GOS2 – Protein translation factor SUI1 homolog, Oryza sativa

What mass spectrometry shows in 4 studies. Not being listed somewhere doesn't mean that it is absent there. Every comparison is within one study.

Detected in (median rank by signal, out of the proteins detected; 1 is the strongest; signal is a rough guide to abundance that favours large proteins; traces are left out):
seedling	#940 of 4200 (1 study)
leaf	#2200 of 3800 (2 studies, 750 to 3700)
seed	#3700 of 6000 (1 study)